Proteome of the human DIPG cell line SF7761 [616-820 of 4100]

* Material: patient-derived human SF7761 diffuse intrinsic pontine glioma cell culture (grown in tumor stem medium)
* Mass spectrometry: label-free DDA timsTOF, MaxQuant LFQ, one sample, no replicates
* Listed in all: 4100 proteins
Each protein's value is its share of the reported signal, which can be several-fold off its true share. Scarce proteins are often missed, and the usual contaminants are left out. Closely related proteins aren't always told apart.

Rank	Symbol	Name	Share (%)
616	EIF4A3	Eukaryotic initiation factor 4A-III	0.033
617	ACTN1	Alpha-actinin-1	0.033
618	TMEM256	Transmembrane protein 256	0.033
619	MT-ND1	NADH-ubiquinone oxidoreductase chain 1	0.033
620	STOML2	Stomatin-like protein 2, mitochondrial	0.033
621	AK2	Adenylate kinase 2, mitochondrial	0.033
622	ATP1A1	Sodium/potassium-transporting ATPase subunit alpha-1	0.033
623	DDAH2	Putative hydrolase DDAH2	0.033
624	PIGS	GPI-anchor transamidase component PIGS	0.033
625	CACYBP	Calcyclin-binding protein	0.033
626	RTRAF	RNA transcription, translation and transport factor protein	0.033
627	PSMA6	Proteasome subunit alpha type-6	0.033
628	LIMA1	LIM domain and actin-binding protein 1	0.033
629	DDX39A	ATP-dependent RNA helicase DDX39A	0.033
630	TENM2	Teneurin-2	0.033
631	PRXL2A	Peroxiredoxin-like 2A	0.033
632	NDUFS8	NADH dehydrogenase [ubiquinone] iron-sulfur protein 8, mitochondrial	0.033
633	SEC31A	Protein transport protein Sec31A	0.032
634	DDX5	Probable ATP-dependent RNA helicase DDX5	0.032
635	CSNK1A1	Casein kinase I isoform alpha	0.032
636	GRHPR	Glyoxylate reductase/hydroxypyruvate reductase	0.032
637	GLDC	Glycine dehydrogenase (decarboxylating), mitochondrial	0.032
638	PRPF19	Pre-mRNA-processing factor 19	0.032
639	RPS12	Small ribosomal subunit protein eS12	0.032
640	G3BP1	Ras GTPase-activating protein-binding protein 1	0.032
641	LAMTOR3	Ragulator complex protein LAMTOR3	0.032
642	DLST	Dihydrolipoyllysine-residue succinyltransferase component of 2-oxoglutarate dehydrogenase complex, mitochondrial	0.032
643	CCDC47	PAT complex subunit CCDC47	0.032
644	PYGL	Glycogen phosphorylase, liver form	0.032
645	ATP6V1A	V-type proton ATPase catalytic subunit A	0.032
646	MRTO4	mRNA turnover protein 4 homolog	0.032
647	RAB11B/RAB11A	Ras-related protein Rab-11B	0.032
648	RCN1	Reticulocalbin-1	0.032
649	TALDO1	Transaldolase	0.032
650	GUSB	Beta-glucuronidase	0.032
651	DDX1	ATP-dependent RNA helicase DDX1	0.032
652	SF3B1	Splicing factor 3B subunit 1	0.032
653	ERLIN2	Erlin-2	0.032
654	LARS1	Leucine--tRNA ligase, cytoplasmic	0.032
655	ERO1A	ERO1-like protein alpha	0.032
656	OXCT1	Succinyl-CoA:3-ketoacid coenzyme A transferase 1, mitochondrial	0.031
657	P4HA1	Prolyl 4-hydroxylase subunit alpha-1	0.031
658	GOT1	Aspartate aminotransferase, cytoplasmic	0.031
659	UBAP2L	Ubiquitin-associated protein 2-like	0.031
660	SEPTIN9	Septin-9	0.031
661	SRSF7	Serine/arginine-rich splicing factor 7	0.031
662	PSMA7	Proteasome subunit alpha type-7	0.031
663	CYP51A1	Lanosterol 14-alpha demethylase	0.031
664	PAFAH1B3	Platelet-activating factor acetylhydrolase IB subunit alpha1	0.031
665	AARS1	Alanine--tRNA ligase, cytoplasmic	0.031
666	SEPTIN11	Septin-11	0.031
667	SFXN3	Sideroflexin-3	0.031
668	DEK	Protein DEK	0.031
669	HNRNPDL	Heterogeneous nuclear ribonucleoprotein D-like	0.031
670	OCIAD1	OCIA domain-containing protein 1	0.031
671	NDUFS3	NADH dehydrogenase [ubiquinone] iron-sulfur protein 3, mitochondrial	0.031
672	HIP1	Huntingtin-interacting protein 1	0.031
673	EIF2S1	Eukaryotic translation initiation factor 2 subunit 1	0.031
674	TMED7	Transmembrane emp24 domain-containing protein 7	0.031
675	CARHSP1	Calcium-regulated heat-stable protein 1	0.031
676	COMT	Catechol O-methyltransferase	0.031
677	BAX	Apoptosis regulator BAX	0.031
678	HTRA1	Serine protease HTRA1	0.03
679	SUMF2	Inactive C-alpha-formylglycine-generating enzyme 2	0.03
680	IARS1	Isoleucine--tRNA ligase, cytoplasmic	0.03
681	CLU	Clusterin	0.03
682	SEC23B	Protein transport protein Sec23B	0.03
683	RAP1B/RAP1BL	Ras-related protein Rap-1b	0.03
684	CAPZB	F-actin-capping protein subunit beta	0.03
685	IQGAP1	Ras GTPase-activating-like protein IQGAP1	0.03
686	SSRP1	FACT complex subunit SSRP1	0.03
687	CRIP2	Cysteine-rich protein 2	0.03
688	TUBB6	Tubulin beta-6 chain	0.03
689	PCYOX1L	Prenylcysteine oxidase 1-like	0.03
690	GSR	Glutathione reductase, mitochondrial	0.03
691	SERBP1	SERPINE1 mRNA-binding protein 1	0.03
692	USP14	Ubiquitin carboxyl-terminal hydrolase 14	0.03
693	RPS20	Small ribosomal subunit protein uS10	0.03
694	BLMH	Bleomycin hydrolase	0.03
695	RTCB	RNA-splicing ligase RtcB homolog	0.03
696	QDPR	Dihydropteridine reductase	0.03
697	MLEC	Malectin	0.03
698	PYCR2	Pyrroline-5-carboxylate reductase 2	0.03
699	PCNA	Proliferating cell nuclear antigen	0.03
700	EIF4G1	Eukaryotic translation initiation factor 4 gamma 1	0.03
701	STK39	STE20/SPS1-related proline-alanine-rich protein kinase	0.03
702	RPS9	Small ribosomal subunit protein uS4	0.029
703	SRSF2	Serine/arginine-rich splicing factor 2	0.029
704	ECI1	Enoyl-CoA delta isomerase 1, mitochondrial	0.029
705	CRMP1	Dihydropyrimidinase-related protein 1	0.029
706	ALDH7A1	Alpha-aminoadipic semialdehyde dehydrogenase	0.029
707	FARSB	Phenylalanine--tRNA ligase beta subunit	0.029
708	FUBP1	Far upstream element-binding protein 1	0.029
709	IDI1	Isopentenyl-diphosphate Delta-isomerase 1	0.029
710	ATP5MK	ATP synthase F(0) complex subunit k, mitochondrial	0.029
711	ACSL3	Fatty acid CoA ligase Acsl3	0.029
712	EIF4E	Eukaryotic translation initiation factor 4E	0.029
713	MMUT	Methylmalonyl-CoA mutase, mitochondrial	0.029
714	FTH1	Ferritin heavy chain	0.029
715	RPL23A	Large ribosomal subunit protein uL23	0.029
716	LAP3	Cytosol aminopeptidase	0.029
717	EIF3F	Eukaryotic translation initiation factor 3 subunit F	0.029
718	PFKL	ATP-dependent 6-phosphofructokinase, liver type	0.029
719	ERGIC1	Endoplasmic reticulum-Golgi intermediate compartment protein 1	0.029
720	NPEPPS	Puromycin-sensitive aminopeptidase	0.029
721	ERH	Enhancer of rudimentary homolog	0.029
722	COLGALT1	Procollagen galactosyltransferase 1	0.029
723	FAM162A	Protein FAM162A	0.029
724	PODXL	Podocalyxin	0.029
725	SLC1A3	Excitatory amino acid transporter 1	0.029
726	DDX19A	ATP-dependent RNA helicase DDX19A	0.029
727	RAB5B	Ras-related protein Rab-5B	0.029
728	PGLS	6-phosphogluconolactonase	0.029
729	CYB5R1	NADH-cytochrome b5 reductase 1	0.029
730	GNPDA1	Glucosamine-6-phosphate deaminase 1	0.029
731	EIF3L	Eukaryotic translation initiation factor 3 subunit L	0.028
732	RPL26	Large ribosomal subunit protein uL24	0.028
733	PSMB4	Proteasome subunit beta type-4	0.028
734	DHCR24	Delta(24)-sterol reductase	0.028
735	PYCR1	Pyrroline-5-carboxylate reductase 1, mitochondrial	0.028
736	RPS8	Small ribosomal subunit protein eS8	0.028
737	ATL3	Atlastin-3	0.028
738	UGP2	UTP--glucose-1-phosphate uridylyltransferase	0.028
739	PEPD	Xaa-Pro dipeptidase	0.028
740	DDX3X	ATP-dependent RNA helicase DDX3X	0.028
741	AAAS	Aladin	0.028
742	POGLUT3	Protein O-glucosyltransferase 3	0.028
743	AGRN	Agrin	0.028
744	FDFT1	Squalene synthase	0.028
745	PSMB7	Proteasome subunit beta type-7	0.028
746	RAB14	Ras-related protein Rab-14	0.028
747	APP	Amyloid-beta precursor protein	0.028
748	CDC42	Cell division control protein 42 homolog	0.028
749	PSAT1	Phosphoserine aminotransferase	0.028
750	SNRNP200	U5 small nuclear ribonucleoprotein 200 kDa helicase	0.028
751	COPB1	Coatomer subunit beta	0.028
752	RPS24	Small ribosomal subunit protein eS24	0.028
753	MTX2	Metaxin-2	0.028
754	SUMO2	Small ubiquitin-related modifier 2	0.028
755	GPR155	Lysosomal cholesterol signaling protein	0.028
756	GLG1	Golgi apparatus protein 1	0.028
757	SLC25A24	Mitochondrial adenyl nucleotide antiporter SLC25A24	0.028
758	BSG	Basigin	0.028
759	NDUFS2	NADH dehydrogenase [ubiquinone] iron-sulfur protein 2, mitochondrial	0.028
760	PBXIP1	Pre-B-cell leukemia transcription factor-interacting protein 1	0.027
761	ATXN10	Ataxin-10	0.027
762	ISYNA1	Inositol-3-phosphate synthase 1	0.027
763	AGK	Acylglycerol kinase, mitochondrial	0.027
764	EIF5	Eukaryotic translation initiation factor 5	0.027
765	NDUFS1	NADH-ubiquinone oxidoreductase 75 kDa subunit, mitochondrial	0.027
766	PSME1	Proteasome activator complex subunit 1	0.027
767	COQ9	Ubiquinone biosynthesis protein COQ9, mitochondrial	0.027
768	CTBP1	C-terminal-binding protein 1	0.027
769	HSPA4	Heat shock 70 kDa protein 4	0.027
770	PAFAH1B2	Platelet-activating factor acetylhydrolase IB subunit alpha2	0.027
771	DNAJC10	DnaJ homolog subfamily C member 10	0.027
772	ACP1	Low molecular weight phosphotyrosine protein phosphatase	0.027
773	XPNPEP1	Xaa-Pro aminopeptidase 1	0.027
774	ALYREF	THO complex subunit 4	0.027
775	U2AF2	Splicing factor U2AF 65 kDa subunit	0.027
776	LRP1	Prolow-density lipoprotein receptor-related protein 1	0.027
777	DCTN2	Dynactin subunit 2	0.027
778	SPTBN1	Spectrin beta chain, non-erythrocytic 1	0.027
779	PHPT1	14 kDa phosphohistidine phosphatase	0.027
780	PICALM	Phosphatidylinositol-binding clathrin assembly protein	0.027
781	CD81	CD81 antigen	0.027
782	TARS1	Threonine--tRNA ligase 1, cytoplasmic	0.026
783	NAGLU	Alpha-N-acetylglucosaminidase	0.026
784	ABHD10	Palmitoyl-protein thioesterase ABHD10, mitochondrial	0.026
785	COTL1	Coactosin-like protein	0.026
786	NIF3L1	NIF3-like protein 1	0.026
787	QARS1	Glutamine--tRNA ligase	0.026
788	MAN2B1	Lysosomal alpha-mannosidase	0.026
789	EMD	Emerin	0.026
790	SLC25A25	Mitochondrial adenyl nucleotide antiporter SLC25A25	0.026
791	ADH5	Alcohol dehydrogenase class-3	0.026
792	GLB1	Beta-galactosidase	0.026
793	PPP1CB	Serine/threonine-protein phosphatase PP1-beta catalytic subunit	0.026
794	ELOC	Elongin-C	0.026
795	SCP2	Sterol carrier protein 2	0.026
796	RPL19	Large ribosomal subunit protein eL19	0.026
797	FHL1	Four and a half LIM domains protein 1	0.026
798	SLIRP	SRA stem-loop-interacting RNA-binding protein, mitochondrial	0.026
799	RAB1B	Ras-related protein Rab-1B	0.026
800	PIPOX	Peroxisomal sarcosine oxidase	0.026
801	SNRPN/SNRPB	Small nuclear ribonucleoprotein-associated protein N	0.026
802	CAT	Catalase	0.026
803	DBN1	Drebrin	0.026
804	SRRM1	Serine/arginine repetitive matrix protein 1	0.026
805	CLIP2	CAP-Gly domain-containing linker protein 2	0.026
806	CSNK2A1/CSNK2A3	Casein kinase II subunit alpha	0.026
807	FOXK1	Forkhead box protein K1	0.026
808	RCC1	Regulator of chromosome condensation	0.026
809	CTNNA1	Catenin alpha-1	0.026
810	HDLBP	Vigilin	0.026
811	PLBD2	Putative phospholipase B-like 2	0.026
812	EZR	Ezrin	0.026
813	WDR1	WD repeat-containing protein 1	0.026
814	NT5DC2	5'-nucleotidase domain-containing protein 2	0.026
815	GFPT1	Glutamine--fructose-6-phosphate aminotransferase [isomerizing] 1	0.026
816	GLOD4	Glyoxalase domain-containing protein 4	0.026
817	ITGB1	Integrin beta-1	0.026
818	POM121C	Nuclear envelope pore membrane protein POM 121C	0.026
819	SNRPD1	Small nuclear ribonucleoprotein Sm D1	0.026
820	PRPF8	Pre-mRNA-processing-splicing factor 8	0.026